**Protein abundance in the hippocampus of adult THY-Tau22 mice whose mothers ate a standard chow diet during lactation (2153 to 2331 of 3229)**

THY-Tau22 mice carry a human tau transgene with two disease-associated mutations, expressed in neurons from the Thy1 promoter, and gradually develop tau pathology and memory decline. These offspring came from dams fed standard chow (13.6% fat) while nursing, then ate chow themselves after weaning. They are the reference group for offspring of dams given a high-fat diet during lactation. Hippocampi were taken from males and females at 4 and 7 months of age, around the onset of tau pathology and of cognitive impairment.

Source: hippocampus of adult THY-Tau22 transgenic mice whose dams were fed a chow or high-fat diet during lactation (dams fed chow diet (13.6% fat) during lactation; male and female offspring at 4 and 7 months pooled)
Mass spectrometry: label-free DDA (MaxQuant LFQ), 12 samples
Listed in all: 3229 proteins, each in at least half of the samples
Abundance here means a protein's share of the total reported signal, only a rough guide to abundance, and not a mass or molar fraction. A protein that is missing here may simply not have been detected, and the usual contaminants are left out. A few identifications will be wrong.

| Gene | Protein id | Protein name | Amount (ppm) | Detected in |
| --- | --- | --- | --- | --- |
| Micu3 | Q9CTY5 | Calcium uptake protein 3, mitochondrial | 48 | 12/12 |
| Fam171a2 | A2A699 | Protein FAM171A2 | 48 | 12/12 |
| Syne1 | Q6ZWR6 | Nesprin-1 | 48 | 12/12 |
| Acan | Q61282 | Aggrecan core protein | 48 | 12/12 |
| Acot11 | Q8VHQ9 | Acyl-coenzyme A thioesterase 11 | 48 | 12/12 |
| Ranbp2 | Q9ERU9 | E3 SUMO-protein ligase RanBP2 | 48 | 11/12 |
| Plcl1 | Q3USB7 | Inactive phospholipase C-like protein 1 | 48 | 12/12 |
| Stoml2 | Q99JB2 | Stomatin-like protein 2, mitochondrial | 48 | 11/12 |
| Atg7 | Q9D906 | Ubiquitin-like modifier-activating enzyme ATG7 | 48 | 12/12 |
| Prodh | Q9WU79 | Proline dehydrogenase 1, mitochondrial | 47 | 12/12 |
| Tigar | Q8BZA9 | Fructose-2,6-bisphosphatase TIGAR | 47 | 10/12 |
| Ppp2r2d | Q925E7 | Serine/threonine-protein phosphatase 2A 55 kDa regulatory subunit B delta isoform | 47 | 12/12 |
| Sik3 | Q6P4S6 | Serine/threonine-protein kinase SIK3 | 47 | 12/12 |
| Akr1e2 | Q9DCT1 | 1,5-anhydro-D-fructose reductase | 47 | 11/12 |
| Msra | Q9D6Y7 | Mitochondrial peptide methionine sulfoxide reductase | 47 | 11/12 |
| Pmpca | Q9DC61 | Mitochondrial-processing peptidase subunit alpha | 47 | 12/12 |
| Prickle2 | Q80Y24 | Prickle-like protein 2 | 47 | 12/12 |
| Clmn | Q8C5W0 | Calmin | 47 | 12/12 |
| Kcnd3 | Q9Z0V1 | A-type voltage-gated potassium channel KCND3 | 47 | 10/12 |
| Nck2 | O55033 | Cytoplasmic protein NCK2 | 47 | 12/12 |
| Gga1 | Q8R0H9 | ADP-ribosylation factor-binding protein GGA1 | 47 | 12/12 |
| S100a1 | P56565 | Protein S100-A1 | 47 | 9/12 |
| Arl1 | P61211 | ADP-ribosylation factor-like protein 1 | 47 | 12/12 |
| Brsk2 | Q69Z98 | Serine/threonine-protein kinase BRSK2 | 47 | 12/12 |
| Cdk14 | O35495 | Cyclin-dependent kinase 14 | 47 | 12/12 |
| Brox | Q8K2Q7 | BRO1 domain-containing protein BROX | 47 | 12/12 |
| Cpne2 | P59108 | Copine-2 | 47 | 9/12 |
| Abhd16a | Q9Z1Q2 | Phosphatidylserine lipase ABHD16A | 47 | 12/12 |
| Tpm4 | Q6IRU2 | Tropomyosin alpha-4 chain | 47 | 12/12 |
| Tmed7 | E9Q7G1 | Transmembrane emp24 domain-containing protein 7 | 47 | 11/12 |
| Sipa1l3 | G3X9J0 | Signal-induced proliferation-associated 1-like protein 3 | 47 | 12/12 |
| Arhgap32 | Q811P8 | Rho GTPase-activating protein 32 | 47 | 12/12 |
| Dhx15 | O35286 | ATP-dependent RNA helicase DHX15 | 46 | 12/12 |
| Adgrl3 | Q80TS3 | Adhesion G protein-coupled receptor L3 | 46 | 12/12 |
| Ptgr3 | Q8BGC4 | Prostaglandin reductase-3 | 46 | 11/12 |
| Atl2 | Q6PA06 | Atlastin-2 | 46 | 11/12 |
| Araf | P04627 | Serine/threonine-protein kinase A-Raf | 46 | 12/12 |
| Agpat1 | O35083 | 1-acyl-sn-glycerol-3-phosphate acyltransferase alpha | 46 | 12/12 |
| Dock9 | Q8BIK4 | Dedicator of cytokinesis protein 9 | 46 | 12/12 |
| Dip2b | Q3UH60 | Disco-interacting protein 2 homolog B | 46 | 12/12 |
| Adss1 | P28650 | Adenylosuccinate synthetase isozyme 1 | 46 | 12/12 |
| Sdhd | Q9CXV1 | Succinate dehydrogenase [ubiquinone] cytochrome b small subunit, mitochondrial | 46 | 8/12 |
| Man2c1 | Q91W89 | Alpha-mannosidase 2C1 | 46 | 12/12 |
| Lactb | Q9EP89 | Serine beta-lactamase-like protein LACTB, mitochondrial | 46 | 12/12 |
| Cyp2d22 | Q9JKY7 | Cytochrome P450 | 46 | 12/12 |
| Ctnna1 | P26231 | Catenin alpha-1 | 46 | 12/12 |
| Pafah1b3 | Q61205 | Platelet-activating factor acetylhydrolase IB subunit alpha1 | 46 | 12/12 |
| Ctps1 | P70698 | CTP synthase 1 | 46 | 11/12 |
| Inf2 | Q0GNC1 | Inverted formin-2 | 46 | 12/12 |
| Snrpg | P62309 | Small nuclear ribonucleoprotein G | 46 | 9/12 |
| Bcl2l13 | P59017 | Bcl-2-like protein 13 | 46 | 12/12 |
| Copg1 | Q9QZE5 | Coatomer subunit gamma-1 | 46 | 12/12 |
| Camkk2 | Q8C078 | Calcium/calmodulin-dependent protein kinase kinase 2 | 46 | 12/12 |
| Ppp1r11 | Q8K1L5 | E3 ubiquitin-protein ligase PPP1R11 | 46 | 12/12 |
| Rabl6 | Q5U3K5 | Rab-like protein 6 | 46 | 12/12 |
| Wdr48 | Q8BH57 | WD repeat-containing protein 48 | 46 | 12/12 |
| Tomm40 | Q9QYA2 | Mitochondrial import receptor subunit TOM40 homolog | 46 | 11/12 |
| Nudt11/Nudt10 | P0C028 | Diphosphoinositol polyphosphate phosphohydrolase 3-beta | 46 | 11/12 |
| Eif1ax | Q8BMJ3 | Eukaryotic translation initiation factor 1A, X-chromosomal | 46 | 11/12 |
| Apeh | Q8R146 | Acylamino-acid-releasing enzyme | 45 | 12/12 |
| Lamtor5 | Q9D1L9 | Ragulator complex protein LAMTOR5 | 45 | 8/12 |
| Wdr26 | Q8C6G8 | WD repeat-containing protein 26 | 45 | 12/12 |
| Pdk1 | Q8BFP9 | [Pyruvate dehydrogenase (acetyl-transferring)] kinase isozyme 1, mitochondrial | 45 | 12/12 |
| Prrt3 | Q6PE13 | Proline-rich transmembrane protein 3 | 45 | 12/12 |
| Srp54 | P14576 | Signal recognition particle subunit SRP54 | 45 | 8/12 |
| Qars1 | Q8BML9 | Glutamine--tRNA ligase | 45 | 12/12 |
| Lnpk | Q7TQ95 | Endoplasmic reticulum junction formation protein lunapark | 45 | 12/12 |
| Rbbp7 | Q60973 | Histone-binding protein RBBP7 | 45 | 10/12 |
| Crat | P47934 | Carnitine O-acetyltransferase | 45 | 12/12 |
| Gapvd1 | Q6PAR5 | GTPase-activating protein and VPS9 domain-containing protein 1 | 45 | 12/12 |
| Pcbp3 | P57722 | Poly(rC)-binding protein 3 | 45 | 12/12 |
| Tjp1 | P39447 | Tight junction protein 1 | 45 | 12/12 |
| Gldc | Q91W43 | Glycine dehydrogenase (decarboxylating), mitochondrial | 45 | 12/12 |
| Ptpn23 | Q6PB44 | Tyrosine-protein phosphatase non-receptor type 23 | 45 | 12/12 |
| Nsmf | Q99NF2 | NMDA receptor synaptonuclear signaling and neuronal migration factor | 45 | 12/12 |
| Exoc3 | Q6KAR6 | Exocyst complex component 3 | 45 | 12/12 |
| Rnf214 | Q8BFU3 | RING finger protein 214 | 45 | 10/12 |
| Rragc | Q99K70 | Ras-related GTP-binding protein C | 45 | 12/12 |
| Me2 | Q99KE1 | NAD-dependent malic enzyme, mitochondrial | 45 | 12/12 |
| Lyrm4 | Q8K215 | LYR motif-containing protein 4 | 45 | 12/12 |
| Scyl2 | Q8CFE4 | SCY1-like protein 2 | 45 | 12/12 |
| Pdcd10 | Q8VE70 | Programmed cell death protein 10 | 45 | 9/12 |
| Cars1 | Q9ER72 | Cysteine--tRNA ligase, cytoplasmic | 44 | 12/12 |
| Cul1 | Q9WTX6 | Cullin-1 | 44 | 12/12 |
| Srgap2 | Q91Z67 | SLIT-ROBO Rho GTPase-activating protein 2 | 44 | 12/12 |
| Ipo4 | Q8VI75 | Importin-4 | 44 | 12/12 |
| Wdfy3 | Q6VNB8 | WD repeat and FYVE domain-containing protein 3 | 44 | 12/12 |
| Clic1 | Q9Z1Q5 | Chloride intracellular channel protein 1 | 44 | 10/12 |
| Ap3m1 | Q9JKC8 | AP-3 complex subunit mu-1 | 44 | 11/12 |
| Hook3 | Q8BUK6 | Protein Hook homolog 3 | 44 | 12/12 |
| Glg1 | Q61543 | Golgi apparatus protein 1 | 44 | 12/12 |
| Acbd6 | Q9D061 | Acyl-CoA-binding domain-containing protein 6 | 44 | 12/12 |
| Afdn | Q9QZQ1 | Afadin | 44 | 12/12 |
| Mix23 | Q8R3Q6 | Protein MIX23 | 44 | 12/12 |
| Emc1 | Q8C7X2 | ER membrane protein complex subunit 1 | 44 | 12/12 |
| Flna | Q8BTM8 | Filamin-A | 44 | 12/12 |
| Smpd3 | Q9JJY3 | Sphingomyelin phosphodiesterase 3 | 44 | 11/12 |
| Sec23ip | Q6NZC7 | SEC23-interacting protein | 44 | 12/12 |
| Asl | Q91YI0 | Argininosuccinate lyase | 44 | 12/12 |
| Mtmr9 | Q9Z2D0 | Myotubularin-related protein 9 | 44 | 12/12 |
| Cpt1c | Q8BGD5 | Palmitoyl thioesterase CPT1C | 44 | 12/12 |
| Thumpd1 | Q99J36 | THUMP domain-containing protein 1 | 44 | 11/12 |
| Nid1 | P10493 | Nidogen-1 | 44 | 12/12 |
| Hdlbp | Q8VDJ3 | Vigilin | 44 | 12/12 |
| Clptm1 | Q8VBZ3 | Putative lipid scramblase CLPTM1 | 43 | 12/12 |
| Ocrl | Q6NVF0 | Inositol polyphosphate 5-phosphatase OCRL | 43 | 12/12 |
| Prmt8 | Q6PAK3 | Protein arginine N-methyltransferase 8 | 43 | 11/12 |
| Wbp2 | P97765 | WW domain-binding protein 2 | 43 | 11/12 |
| Nln | Q91YP2 | Neurolysin, mitochondrial | 43 | 12/12 |
| Srrt | Q99MR6 | Serrate RNA effector molecule homolog | 43 | 9/12 |
| Adcy2 | Q80TL1 | Adenylate cyclase type 2 | 43 | 12/12 |
| Arpp19 | P56212 | cAMP-regulated phosphoprotein 19 | 43 | 8/12 |
| Txndc12 | Q9CQU0 | Thioredoxin domain-containing protein 12 | 43 | 10/12 |
| Strip1 | Q8C079 | Striatin-interacting protein 1 | 43 | 12/12 |
| Mcat | Q8R3F5 | Malonyl-CoA-acyl carrier protein transacylase, mitochondrial | 43 | 12/12 |
| Sdcbp | O08992 | Syntenin-1 | 43 | 10/12 |
| Hmgcs1 | Q8JZK9 | Hydroxymethylglutaryl-CoA synthase, cytoplasmic | 43 | 12/12 |
| Tmod1 | P49813 | Tropomodulin-1 | 43 | 12/12 |
| Armt1 | A6H630 | Damage-control phosphatase ARMT1 | 43 | 12/12 |
| Arcn1 | Q5XJY5 | Coatomer subunit delta | 43 | 12/12 |
| Sncg | Q9Z0F7 | Gamma-synuclein | 43 | 12/12 |
| Calcoco1 | Q8CGU1 | Calcium-binding and coiled-coil domain-containing protein 1 | 43 | 12/12 |
| Abcb7 | Q61102 | Iron-sulfur clusters transporter ABCB7, mitochondrial | 43 | 12/12 |
| Cdkl5 | Q3UTQ8 | Cyclin-dependent kinase-like 5 | 43 | 12/12 |
| Oplah | Q8K010 | 5-oxoprolinase | 43 | 12/12 |
| Bag5 | Q8CI32 | BAG family molecular chaperone regulator 5 | 43 | 12/12 |
| Ipo9 | Q91YE6 | Importin-9 | 43 | 12/12 |
| Oscp1 | Q8BHW2 | Protein OSCP1 | 43 | 12/12 |
| Chmp2a | Q9DB34 | Charged multivesicular body protein 2a | 43 | 10/12 |
| Rnmt | Q9D0L8 | mRNA cap guanine-N(7) methyltransferase | 43 | 12/12 |
| Phaf1 | Q922R1 | Phagosome assembly factor 1 | 43 | 12/12 |
| Denr | Q9CQJ6 | Density-regulated protein | 43 | 12/12 |
| Acss2 | Q9QXG4 | Acetyl-coenzyme A synthetase, cytoplasmic | 43 | 12/12 |
| Rftn2 | Q8CHX7 | Raftlin-2 | 42 | 12/12 |
| Arhgef6 | Q8K4I3 | Rho guanine nucleotide exchange factor 6 | 42 | 12/12 |
| Aplp1 | Q03157 | Amyloid beta precursor like protein 1 | 42 | 10/12 |
| Psmf1 | Q8BHL8 | Proteasome inhibitor PI31 subunit | 42 | 11/12 |
| Them6 | Q80ZW2 | Protein THEM6 | 42 | 11/12 |
| Skt | A2AQ25 | Sickle tail protein | 42 | 12/12 |
| Rin1 | Q921Q7 | Ras and Rab interactor 1 | 42 | 12/12 |
| Snrnp200 | Q6P4T2 | U5 small nuclear ribonucleoprotein 200 kDa helicase | 42 | 12/12 |
| Uchl5 | Q9WUP7 | Ubiquitin carboxyl-terminal hydrolase isozyme L5 | 42 | 12/12 |
| Sf3b1 | Q99NB9 | Splicing factor 3B subunit 1 | 42 | 12/12 |
| Mtfp1 | Q9CRB8 | Mitochondrial fission process protein 1 | 42 | 12/12 |
| Mlec | Q6ZQI3 | Malectin | 42 | 12/12 |
| Rac3 | P60764 | Ras-related C3 botulinum toxin substrate 3 | 42 | 10/12 |
| Rraga | Q80X95 | Ras-related GTP-binding protein A | 42 | 12/12 |
| Snrnp70 | Q62376 | U1 small nuclear ribonucleoprotein 70 kDa | 42 | 12/12 |
| Gucy1b1 | O54865 | Guanylate cyclase soluble subunit beta-1 | 42 | 12/12 |
| Arhgdib | Q61599 | Rho GDP-dissociation inhibitor 2 | 41 | 12/12 |
| Pdpk1 | Q9Z2A0 | 3-phosphoinositide-dependent protein kinase 1 | 41 | 12/12 |
| Luc7l2 | Q7TNC4 | Putative RNA-binding protein Luc7-like 2 | 41 | 12/12 |
| Pitrm1 | Q8K411 | Presequence protease, mitochondrial | 41 | 12/12 |
| Elavl3 | Q60900 | ELAV-like protein 3 | 41 | 11/12 |
| Prpf8 | Q99PV0 | Pre-mRNA-processing-splicing factor 8 | 41 | 12/12 |
| Copg2 | Q9QXK3 | Coatomer subunit gamma-2 | 41 | 11/12 |
| Gabarapl1/Gabarap | Q8R3R8 | Gamma-aminobutyric acid receptor-associated protein-like 1 | 41 | 8/12 |
| Gucy1a2 | F8VQK3 | Guanylate cyclase soluble subunit alpha-2 | 41 | 12/12 |
| Ube3a | O08759 | Ubiquitin-protein ligase E3A | 41 | 12/12 |
| Pabpc4 | Q99LF8 | Polyadenylate-binding protein | 41 | 12/12 |
| Lamp2 | P17047 | Lysosome-associated membrane glycoprotein 2 | 41 | 11/12 |
| Dnaja4 | Q9JMC3 | DnaJ homolog subfamily A member 4 | 41 | 11/12 |
| Bcs1l | Q9CZP5 | Mitochondrial chaperone BCS1 | 41 | 12/12 |
| Slc25a25 | A2ASZ8 | Mitochondrial adenyl nucleotide antiporter SLC25A25 | 41 | 11/12 |
| Tbc1d9b | Q5SVR0 | TBC1 domain family member 9B | 41 | 11/12 |
| Asns | Q61024 | Asparagine synthetase [glutamine-hydrolyzing] | 41 | 12/12 |
| Coq6 | Q8R1S0 | Ubiquinone biosynthesis monooxygenase COQ6, mitochondrial | 41 | 11/12 |
| Metap1 | Q8BP48 | Methionine aminopeptidase 1 | 41 | 11/12 |
| Nop56 | Q9D6Z1 | Nucleolar protein 56 | 41 | 12/12 |
| Ppp4r3b | Q922R5 | Serine/threonine-protein phosphatase 4 regulatory subunit 3B | 41 | 6/12 |
| Nrbp1 | Q99J45 | Nuclear receptor-binding protein | 41 | 12/12 |
| Acadsb | Q9DBL1 | Short/branched chain specific acyl-CoA dehydrogenase, mitochondrial | 41 | 8/12 |
| Nans | Q99J77 | N-acetylneuraminate-9-phosphate synthase | 41 | 12/12 |
| Pitpnb | P53811 | Phosphatidylinositol transfer protein beta isoform | 41 | 12/12 |
| Oxsm | Q9D404 | 3-oxoacyl-[acyl-carrier-protein] synthase, mitochondrial | 41 | 12/12 |
| Exoc5 | Q3TPX4 | Exocyst complex component 5 | 41 | 12/12 |
| Acsf3 | Q3URE1 | Malonate--CoA ligase ACSF3, mitochondrial | 41 | 12/12 |
| Csnk1a1 | Q8BK63 | Casein kinase I isoform alpha | 41 | 12/12 |
| Bckdha | P50136 | 2-oxoisovalerate dehydrogenase subunit alpha, mitochondrial | 41 | 10/12 |